**Ribosome biogenesis protein NSA2 (NSA2), Saccharomyces cerevisiae**

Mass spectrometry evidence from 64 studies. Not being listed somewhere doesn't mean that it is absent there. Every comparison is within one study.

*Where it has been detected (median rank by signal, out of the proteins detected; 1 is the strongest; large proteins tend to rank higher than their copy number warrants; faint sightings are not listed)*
- cultured cells — #1100 of 3400 (54 studies, middle half 920 to 1400)

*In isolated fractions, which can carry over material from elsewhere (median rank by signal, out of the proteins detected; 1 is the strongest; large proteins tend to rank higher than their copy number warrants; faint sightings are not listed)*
- cultured cells, 78,000 g pellet — #310 of 2800 (1 study)
- cultured cells, carbonate-washed membranes — #560 of 2900 (1 study)
- cultured cells, crude membranes — #670 of 3500 (1 study)
- cultured cells, ribosomes — #530 of 1900 (1 study)
- cultured cells, 24,000 g pellet — #740 of 3400 (1 study)
- cultured cells, nucleus — #850 of 3400 (2 studies, 730 to 960)
- cultured cells, chromatin — #1100 of 4300 (2 studies, 840 to 1300)
- cultured cells, 12,000 g pellet — #1100 of 3600 (1 study)
- cultured cells, 1,000 g pellet — #1100 of 3900 (1 study)
- cultured cells, 6,000 g pellet — #1100 of 4000 (1 study)

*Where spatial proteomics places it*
- cytosol (UniProt gives nucleus and nucleolus) — yeast cells

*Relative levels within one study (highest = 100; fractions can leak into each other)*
- fractions of cultured cells: carbonate-washed membranes 100, ER membranes, Rtn1 immunoisolation 92, crude membranes 80, whole 43
- fractions of cultured cells: 78,000 g pellet 100, 24,000 g pellet 39, 1,000 g pellet 38, 6,000 g pellet 33, down to 12,000 g pellet 28

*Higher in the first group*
- chromatin fraction of alpha-factor G1-arrested Saccharomyces cerevisiae cells | Zeocin vs untreated, in wild-type cells | 1.6x (n=3)
- Saccharomyces cerevisiae cells | 30 min recovery vs YPE growth, wild type | 2x (n=3)
- Saccharomyces cerevisiae cells | 2 h recovery vs YPE growth, wild type | 2.6x (n=3)

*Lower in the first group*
- wild-type Saccharomyces cerevisiae cells grown in SCD medium | tunicamycin (4 h) vs untreated | 3.5x (n=4)
- wild-type Saccharomyces cerevisiae cells grown in SCD medium | rpn4 deletion vs wild type, both untreated | 1.6x (n=4)
- wild-type Saccharomyces cerevisiae cells grown in SCD medium | tunicamycin (4 h) vs untreated, in rpn4 deletion cells | 4.5x (n=4)
- soluble fraction of Saccharomyces cerevisiae cultures | 42 °C for 30 min vs 25 °C | 3.5x (n=6)
- soluble fraction of Saccharomyces cerevisiae cultures | 46 °C for 30 min vs 25 °C | 3.3x (n=3)
- Saccharomyces cerevisiae cells | 37 °C for 60 min vs 25 °C, Hsf1-depleted Msn2/4-deleted cells | 1.8x (n=3)
- Saccharomyces cerevisiae anchor-away strain cells | Hsf1 depletion with Msn2/Msn4 deletion vs control strain, at 42 °C for 30 min | 1.5x (n=3)
- Saccharomyces cerevisiae BY4741 cells | 2 h glycerol at 37°C vs glucose, wild type | 1.6x (n=4)
- Saccharomyces cerevisiae W303-derived yeast cells | pho81 deletion vs wild type, both under phosphate starvation | 1.6x (n=3)
- whole-cell homogenate of Saccharomyces cerevisiae (strain SSY122) cells grown in SCD medium | 8 mM DTT (2 h) vs untreated | 6.4x (n=3)
- whole-cell homogenate of Saccharomyces cerevisiae (strain SSY122) cells grown in SCD medium | 2 ug/ml tunicamycin (3 h) vs untreated | 2.9x (n=3)
- Saccharomyces cerevisiae cells | ethanol vs glucose as carbon source, wild type | 3.5x (n=4)
- haploid Saccharomyces cerevisiae cells grown in SCD medium | prior heat shock vs no heat shock, 20 h glucose starvation | 1.6x (n=4)

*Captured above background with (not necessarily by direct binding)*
- affinity purifications of Sgo1-6His-3Flag from Saccharomyces cerevisiae cells arrested in benomyl vs affinity purifications from Saccharomyces cerevisiae cells arrested in benomyl | Sgo1-6His-3Flag pull-down vs untagged control | quantified only in wild-type Sgo1 (n=3)
- FTP affinity purifications from Saccharomyces cerevisiae cells | wild-type uS5-FTP pull-down vs FTP alone | quantified only in uS5 wild type (n=4)
- TAP pull-downs from Saccharomyces cerevisiae BY4741 cells grown in YPD | Prp43-TAP pull-down vs untagged control pull-down | 8.6x (n=4)